SULT1A3 (Sulfotransferase 1A3) in Homo sapiens

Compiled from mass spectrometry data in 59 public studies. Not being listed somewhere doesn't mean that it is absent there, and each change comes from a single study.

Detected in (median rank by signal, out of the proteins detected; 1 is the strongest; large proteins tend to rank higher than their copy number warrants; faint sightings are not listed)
• HEL92.1.7 cells [rank 280 of 5800 (1 study)]
• SET-2 cells [rank 300 of 5900 (1 study)]
• hepatic progenitor cells [rank 480 of 3400 (1 study)]
• lung microvascular endothelial cells [rank 560 of 4600 (1 study)]
• UT-7 cells [rank 660 of 5900 (1 study)]
• blood platelets [rank 470 of 2600 (2 studies, 420 to 530)]
• ascending colon [rank 650 of 2300 (1 study)]
• esophagus [rank 1200 of 4700 (2 studies, 1100 to 1200)]
• MCF7-TR cells [rank 1000 of 3100 (1 study)]
• bronchoalveolar lavage fluid [rank 1200 of 4600 (1 study)]
• RERF-LC-KJ cells [rank 1000 of 3300 (1 study)]
• lung [rank 1000 of 3100 (3 studies, 770 to 5600)]
• adrenal gland [rank 1200 of 3600 (1 study)]
• OVCAR-8 cells [rank 1500 of 6000 (1 study)]
• hepatocyte-like cells [rank 1200 of 3300 (1 study)]
• platelets [rank 1200 of 2800 (2 studies, 450 to 1800)]
• spleen [rank 1200 of 3200 (1 study)]
• ABC-1 cells [rank 1300 of 3300 (1 study)]
• sonicate fluid [rank 1200 of 2700 (1 study)]
• AMO-1 cells [rank 1700 of 5300 (1 study)]
• placenta [rank 1200 of 2500 (1 study)]
• OCI cells [rank 1300 of 2900 (1 study)]
• HCCLM3 cells [rank 1900 of 5800 (1 study)]
• bile duct [rank 1800 of 4600 (1 study)]
• tear fluid [rank 1500 of 3000 (3 studies, 1000 to 2100)]
• NBL-S cells [rank 1800 of 3900 (1 study)]
• monocytes [rank 1700 of 3000 (1 study)]
• endothelial cells [rank 2000 of 4300 (1 study)]
• coronary artery endothelial cells [rank 1700 of 3100 (1 study)]
• internal thoracic artery endothelial cells [rank 1800 of 3000 (1 study)]
• tonsil [rank 1500 of 2200 (1 study)]
• A549 cells (Homo sapiens with Simian adenovirus Y25 with Severe acute respiratory syndrome coronavirus 2) [rank 2800 of 6400 (1 study)]
• monocyte-derived mature dendritic cells (Homo sapiens with Human alphaherpesvirus 1) [rank 2300 of 3900 (1 study)]
• mature monocyte-derived dendritic cells [rank 2400 of 3800 (1 study)]
• monocyte-derived mature dendritic cells (Homo sapiens with Human alphaherpesvirus 2) [rank 2600 of 3900 (1 study)]
• monocyte-derived mature dendritic cells [rank 2600 of 3800 (1 study)]
• iPSC-derived cardioids [rank 3000 of 4600 (1 study)]
• monocyte-derived macrophages [rank 3300 of 5500 (2 studies, 2100 to 4500)]
• right atrium [rank 3200 of 5200 (1 study)]
• HUVEC [rank 3700 of 6500 (1 study)]
• H441 cells [rank 4000 of 7600 (1 study)]
• SW620 cells [rank 3900 of 7200 (1 study)]
• K029A cells [rank 4000 of 6300 (1 study)]
• A549 cells (Homo sapiens with Influenza A virus) [rank 4800 of 8600 (1 study)]
• THP-1 macrophages [rank 4400 of 7100 (1 study)]
• THP-1 macrophages (Homo sapiens with Vaccinia virus) [rank 4500 of 7200 (1 study)]
• Huh7 cells [rank 4400 of 6900 (1 study)]
• Huh7 cells (Homo sapiens with MERS coronavirus) [rank 4500 of 6900 (1 study)]
• head and neck squamous cell carcinoma tumor [rank 5900 of 9200 (1 study)]

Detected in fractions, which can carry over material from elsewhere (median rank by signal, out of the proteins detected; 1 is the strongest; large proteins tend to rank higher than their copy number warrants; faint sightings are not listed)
• brain microvessels, microvessels [rank 400 of 1600 (1 study)]

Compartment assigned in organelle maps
• cytosol [A549 cells]

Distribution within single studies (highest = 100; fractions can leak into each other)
• biliary tract cancer cell lines 100, kidney cancer cell lines 58, liver cancer cell lines 42, large intestine cancer cell lines 39, down to autonomic ganglia cancer cell lines 11
• HCC1937 cells 100, SUM185PE cells 43, MDA-MB-468 cells 29, MDA-MB-231 cells 25, down to BT-549 cells 20
• HEL92.1.7 cells 100, SET-2 cells 95, UT-7 cells 43, U-937 cells 20, down to OCI-AML3 cells 1
• P12-ICHIKAWA cells 100, MOLT-13 cells 61, ALL-SIL cells 58, CCRF-CEM cells 54, down to NALM-6 cells 3

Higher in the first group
• rosiglitazone vs solvent control — adipocytes differentiated in culture from stromal vascular fraction cells of human subcutaneous adipose tissue — 2.2x (n=7)
• day 13 of differentiation vs day 0 iPSCs — human Ff-I01 iPSCs differentiated into hepatocyte-like cells in 2D culture — 1.6x (n=3)
• day 17 of differentiation vs day 0 iPSCs — human Ff-I01 iPSCs differentiated into hepatocyte-like cells in 2D culture — 3.5x (n=2)
• day 21 of differentiation vs day 0 iPSCs — human Ff-I01 iPSCs differentiated into hepatocyte-like cells in 2D culture — 7.7x (n=3)
• chronic BRAF-inhibitor resistant vs parental, both DMSO-treated — human K029A melanoma cells — 6.8x (n=3)
• pitavastatin (24 h) vs DMSO, in LacZ-expressing cells — chronically BRAF-inhibitor adapted human K029A melanoma cells — 1.5x (n=3)
• day 59 duct-like organoids vs day 13 pancreatic progenitors — pancreatic cells differentiated in vitro from human embryonic stem cell line HUES8 — 12x (n=3)
• 5 uM brequinar (7 days) vs DMSO — human PaTu-8902 pancreatic cancer cells — 1.3x (n=3)
• reconditioning with whole blood vs decellularized — tissue-engineered human veins — 3.2x (n=15)

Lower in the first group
• PRDX6 knockdown vs control siRNA, both with 4 Gy ionizing radiation — human A549 lung carcinoma cells — 1.7x (n=3)
• Crohn's disease affected area vs control — ascending colon biopsies from pediatric patients — 1.6x (n=32)
• ulcerative colitis affected area vs control — ascending colon biopsies from pediatric patients — 1.7x (n=30)
• colon tumour vs non-tumour mucosa — extracellular vesicles isolated from the interstitium of human colon tissue — 2.2x (n=10)
• HNF4A DNA-binding domain deletion vs wild type, at day 9 — hepatic progenitor cells (day 9 of differentiation) derived from human embryonic stem cells — quantified only in Day 9 WT (n=4)
• HNF4A SUMO consensus motif mutant (K365R, D367A) vs wild type, at day 9 — hepatic progenitor cells (day 9 of differentiation) derived from human embryonic stem cells — 1.9x (n=4)
• day 4 of differentiation vs day 0 iPSCs — human Ff-I01 iPSCs differentiated into hepatocyte-like cells in 2D culture — 1.7x (n=2)
• day 7 of differentiation vs day 0 iPSCs — human Ff-I01 iPSCs differentiated into hepatocyte-like cells in 2D culture — 3.7x (n=3)
• day 9 of differentiation vs day 0 iPSCs — human Ff-I01 iPSCs differentiated into hepatocyte-like cells in 2D culture — 3.2x (n=3)
• day 11 of differentiation vs day 0 iPSCs — human Ff-I01 iPSCs differentiated into hepatocyte-like cells in 2D culture — 1.5x (n=3)
• pitavastatin plus GGPP vs pitavastatin alone, in BRAF-inhibitor resistant cells — human K029A melanoma cells — 1.5x (n=3)
• squamous cell carcinoma vs adenocarcinoma — early-stage non-small cell lung cancer tumours — 1.4x (n=32)
• large cell neuroendocrine carcinoma vs adenocarcinoma — early-stage non-small cell lung cancer tumours — 1.4x (n=10)
• periprosthetic joint infection vs non-infectious arthroplasty failure — sonicate fluid from arthroplasty components removed at revision surgery from people — 2.2x (n=24)
• SW620 vs SW480 cells — human SW620 colorectal adenocarcinoma cells vs human SW480 colorectal adenocarcinoma cells — 1.4x (n=3)

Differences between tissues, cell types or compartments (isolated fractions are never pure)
• MCF-7 vs HEK293 cells — Homo sapiens — 2.7x lower (n=3)
• subacromial bursa vs supraspinatus tendon — Homo sapiens — 2.2x higher (n=7)